## SAM domain-containing protein (VIT_16s0098g00610) in Vitis vinifera

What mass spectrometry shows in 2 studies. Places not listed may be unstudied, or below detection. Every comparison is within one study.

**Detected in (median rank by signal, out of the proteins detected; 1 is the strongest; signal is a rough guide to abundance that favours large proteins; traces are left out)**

- leaf (Vitis vinifera with Grapevine red blotch virus) — rank 640 of 3000 (1 study)
- leaf — rank 690 of 2900 (1 study)
- berry mesocarp — rank 480 of 1400 (1 study)
- young leaf (Vitis vinifera with Grapevine red blotch virus) — rank 1100 of 2400 (1 study)
- young leaf — rank 1100 of 2400 (1 study)
- leaf petiole — rank 2100 of 3900 (1 study)
- leaf petiole (Vitis vinifera with Grapevine red blotch virus) — rank 2200 of 4000 (1 study)

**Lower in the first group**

- berry mesocarp of Niagara Rosada grapevine; veraison vs pre-veraison: 4x (n=3)
- berry mesocarp of Niagara Rosada grapevine; post-veraison vs pre-veraison: 3.9x (n=3)